== OTUD6B (ubiquitinyl hydrolase 1) in Sus scrofa ==

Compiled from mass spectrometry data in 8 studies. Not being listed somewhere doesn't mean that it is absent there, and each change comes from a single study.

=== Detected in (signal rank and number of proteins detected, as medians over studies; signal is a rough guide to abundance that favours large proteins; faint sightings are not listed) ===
- skeletal muscle	rank 500 of 3000 (1 study)
- left ventricle	rank 2500 of 5000 (1 study)
- right ventricle	rank 2600 of 5000 (1 study)
- left atrium	rank 2700 of 5200 (1 study)
- pancreatic ductal organoids	rank 3600 of 8300 (1 study)
- right atrium	rank 2900 of 5200 (1 study)
- longissimus dorsi muscle	rank 2900 of 5100 (1 study)
- pancreas	rank 3700 of 6900 (1 study)
- endometrium	rank 3200 of 5100 (1 study)
- lung	rank 3800 of 6100 (1 study)
- anterior pituitary cells	rank 4200 of 6400 (1 study)